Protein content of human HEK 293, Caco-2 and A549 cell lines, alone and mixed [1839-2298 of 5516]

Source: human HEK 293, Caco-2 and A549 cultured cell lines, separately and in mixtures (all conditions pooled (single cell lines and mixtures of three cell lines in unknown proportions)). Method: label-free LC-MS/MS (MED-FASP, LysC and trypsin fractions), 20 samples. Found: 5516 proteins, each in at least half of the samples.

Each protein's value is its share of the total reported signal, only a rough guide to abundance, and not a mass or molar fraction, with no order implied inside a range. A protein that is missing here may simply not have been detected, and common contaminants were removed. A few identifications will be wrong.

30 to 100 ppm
- AAR2
- AASS
- ABCB1
- ABCB10
- ACOT13
- ACSF2
- ACSL1
- ACTL6A
- ADD3
- ADK
- ADPGK
- AGFG1
- AGMAT
- AGO2
- AGRN
- AGTRAP
- AIP
- AK3
- AKT2
- ALDH16A1
- ANAPC1
- ANAPC7
- ANKFY1
- ANKLE2
- ANO6
- AP2S1
- AP3M1
- ARAP1
- ARF6
- ARFGEF2
- ARGLU1
- ARHGEF2
- ARID1A
- ARL2
- ARL8A
- ARPC1A
- ARPC5L
- ATAD1
- ATL2
- ATP5IF1
- ATP5MK
- ATP6V0D1
- ATP6V1C1
- ATP6V1H
- BCKDHA
- BIN1
- BRD2
- BTF3L4
- BUD23
- CADM1
- CARS1
- CARS2
- CASK
- CASP8
- CD74
- CD81
- CD9
- CDC23
- CDS2
- CDV3
- CFAP20
- CFL2
- CHD3
- CHERP
- CHMP5
- CIAO2B
- CISD2
- CKMT1A
- CLIP1
- CLTB
- CNN2
- COIL
- COL18A1
- COQ8B
- COQ9
- COX20
- CPS1
- CPSF2
- CPSF3
- CPT2
- CPVL
- CRKL
- CRNKL1
- CRTAP
- CSK
- CSNK1A1
- CSTF1
- CTSB
- CUL4A
- CUL5
- CUX1
- CWC22
- CWC27
- CYP24A1
- DDRGK1
- DDX24
- DDX28
- DDX41
- DERA
- DERL1
- DGAT1
- DHRS7
- DHRS7B
- DIP2B
- DNAJA3
- DNAJB6
- DNAJC10
- DNAJC11
- DNPEP
- DOCK7
- DPM1
- DPP4
- DRG2
- E9PSI1, Transmembrane 9 superfamily member
- EARS2
- EBNA1BP2
- EEF1A2
- EFHD2
- EGFR
- EIF1
- EIF2B5
- EMC2
- EMG1
- ENAH
- ENO2
- ENOPH1
- ENSA
- EXOC2
- EXOC5
- EXOSC2
- FAM50A
- FAM98A
- FANCD2
- FAR1
- FAR2
- FASTKD2
- FASTKD5
- FHOD1
- FKBP8
- FTO
- FXR2
- GAR1
- GET3
- GIGYF2
- GIT1
- GLB1
- GLRX
- GMFB
- GMPPA
- GNA13
- GNL1
- GNL2
- GNPNAT1
- GNS
- GOLGA2
- GOLGA3
- GSK3A
- GSN
- GSTK1
- GTF3C2
- GTF3C3
- GTF3C4
- GYG1
- GYS1
- H2AC20/H2AC18
- H3BN98, 40S ribosomal protein S15a
- HACL1
- HAX1
- HDAC6
- HEATR3
- HECTD1
- HELLS
- HERC2
- HIBADH
- HK2
- HPGD
- HS2ST1
- HSPA14
- HSPA2
- HSPG2
- HTATIP2
- HTT
- IBA57
- IK
- IMP3
- INTS3
- IPO8
- ITCH
- ITGA6
- JAGN1
- JPT1
- KIF4A
- KNTC1
- LARS2
- LIG3
- LLGL1
- LLGL2
- LNPEP
- LRRC41
- LTN1
- LYAR
- LYPLA2
- MACROD1
- MACROH2A2
- MAIP1
- MAL2
- MAP7
- MARCKSL1
- MARS2
- MAVS
- MCAT
- MDC1
- MEMO1
- METAP1
- MFF
- MIA3
- MID1
- MIX23
- MMAB
- MRPL46
- MRPL47
- MRPS16
- MRPS23
- MRPS26
- MRPS30
- MRPS31
- MRPS6
- MRPS7
- MRPS9
- MTA1
- MTA2
- MTPAP
- MYDGF
- MYG1
- MYO1E
- NAA50
- NADK2
- NAPRT
- NARS2
- NCAPH
- NDUFA10
- NDUFA8
- NDUFAF3
- NECTIN2
- NEDD8-MDP1
- NELFB
- NIT1
- NOL9
- NOP9
- NPC1
- NPC2
- NPM3
- NRAS
- NRDC
- NT5DC1
- NTPCR
- NUF2
- NUP153
- NXF1
- OSGEP
- OXA1L
- OXCT1
- PAK4
- PAPOLA
- PAPSS1
- PARVA
- PAWR
- PBXIP1
- PCNP
- PCYT2
- PDCD10
- PDCD2L
- PDCD6
- PEF1
- PEX11B
- PFDN1
- PFDN2
- PFDN4
- PGM2
- PHIP
- PHPT1
- PIGT
- PITPNA
- PKP3
- PLCG1
- PLK1
- PLOD3
- PLXNA1
- PLXNB2
- PM20D2
- PML
- PNO1
- PODXL
- POGLUT3
- POGZ
- POLD2
- POLDIP3
- POLG
- POLR2C
- PPCS
- PPFIA1
- PPOX
- PPP1CC
- PPP4R3A
- PRCP
- PRKACA
- PRKAG1
- PRKAR1A
- PRKCA
- PRKCI
- PRKRA
- PROCR
- PRP4K
- PRPF31
- PRPSAP2
- PRRC2A
- PSMF1
- PTGES2
- PTGFRN
- PTRHD1
- PUS1
- PUS7
- QNG1
- QSOX2
- RAB11FIP1
- RAB13
- RAB32
- RAB5A
- RABGAP1
- RAD21
- RAE1
- RBM17
- RBM22
- RBM27
- RBM3
- RBX1
- RDH14
- RETREG3
- REXO2
- RFC2
- RFC3
- RFT1
- RHOT2
- RPAP1
- RPAP3
- RPTOR
- RRAS
- RRS1
- SAR1B
- SART1
- SCCPDH
- SCRN2
- SCYL1
- SDHB
- SDHC
- SEH1L
- SEL1L
- SEPHS1
- SETD3
- SF3B6
- SKIC2
- SKIC8
- SLC12A7
- SLC16A1
- SLC25A12
- SLC29A1
- SLC35B2
- SLC38A2
- SLC4A1AP
- SMARCC1
- SMARCD2
- SMARCE1
- SMPD4
- SNTB2
- SPRYD4
- SPTLC1
- SRI
- SRRM1
- SRSF5
- SSR3
- SSR4
- STARD10
- STK26
- STX8
- STXBP2
- SUMO1
- SWAP70
- SYPL1
- TASOR
- TBC1D4
- TEAD1/TEAD4
- TFCP2
- THOC3
- TIAL1
- TIMM17B
- TIMM23/TIMM23B
- TIPRL
- TMCO1
- TMED4
- TMED5
- TMEM106B
- TMEM126A
- TMEM205
- TMEM258
- TMX3
- TOMM6
- TP53BP1
- TPD52L1
- TPP1
- TRA2A
- TRAPPC3
- TRIM16
- TRMT1L
- TRRAP
- TSPAN6
- TSPO
- TTC1
- TUBA1C
- TUBA4A
- TUBGCP2
- TXLNA
- TYSND1
- UAP1
- UBA3
- UBAC2
- UBE2C
- UBE2E2/UBE2E3
- UBE4A
- UFD1
- UFM1
- UROD
- USP11
- USP15
- USP47
- UTP14A
- UTP15
- UTP4
- VARS2
- VASP
- VKORC1L1
- VPS13C
- VPS25
- VPS33A
- VPS45
- VPS4B
- VPS51
- VWA8
- WBP11
- WDFY1
- WDR77
- WDR82
- XPO4
- XPO6
- YTHDC1
- YTHDC2
- YTHDF2
- ZC3H18
- ZFR
- ZNF326
- ZPR1